At1g27430 (GYF domain-containing protein), Arabidopsis thaliana [AT1G27430]

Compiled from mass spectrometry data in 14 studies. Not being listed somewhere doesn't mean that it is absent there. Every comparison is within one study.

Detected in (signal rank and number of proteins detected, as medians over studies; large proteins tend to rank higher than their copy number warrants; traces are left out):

  whole plant [no. 4100 of 10000 (1 study)]
  seedling [no. 3100 of 5000 (5 studies, 910 to 4500)]
  seed [no. 4600 of 7800 (1 study)]

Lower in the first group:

  Arabidopsis thaliana Col-0 plants; carbon starvation vs control with carbon: 4.7× (n=4)
  Arabidopsis thaliana plants; nitrogen starvation vs control with nitrogen, in atg5 knockout: quantified only in atg5 control (n=4)
  Arabidopsis thaliana plants; nitrogen starvation vs control with nitrogen, in atg7 knockout: quantified only in atg7 control (n=4)
  Arabidopsis thaliana plants; nitrogen starvation vs control with nitrogen, in atg8 nine-gene mutant: quantified only in atg8 control (n=4)

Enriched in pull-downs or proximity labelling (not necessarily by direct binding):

  streptavidin-enriched biotinylated proteins from aerial parts of estradiol-induced transgenic Arabidopsis thaliana plants; MKK1-TurboID pull-down vs TurboID alone: 7.4× (n=3)
  anti-GFP pull-downs from nuclear extracts of induced inflorescences of Arabidopsis thaliana pSPL:SPL-GFP pAP1:AP1-GR ap1 cal plants at 9 days after induction vs nuclear extracts of induced inflorescences of Arabidopsis thaliana pSPL:SPL-GFP pAP1:AP1-GR ap1 cal plants at 9 days after induction; SPL-GFP anti-GFP pull-down vs input: 10× (n=4)
  transgenic Arabidopsis thaliana seedlings expressing TurboID fusions, grown 16 days on 14N or 15N medium; BIN2-YFP-TurboID vs YFP-YFP-TurboID proximity labeling: 31× (n=2)
  anti-GFP pull-downs from Arabidopsis thaliana seedlings; GFP-AGO1 pull-down vs Col-0 (no GFP) control pull-down, both after 1 h at 37°C: quantified only in GFP-AGO1 bait (n=4)
  streptavidin pull-downs of biotinylated proteins from 4-day-old Arabidopsis thaliana seedlings; PNET1-TurboID pull-down vs wild type: quantified only in PNET1-TurboID (n=2)
  streptavidin pull-downs from biotin-treated Arabidopsis thaliana seedlings expressing TurboID fusions; RSB-TurboID pull-down vs YFP-TurboID control: 3.1× (n=3)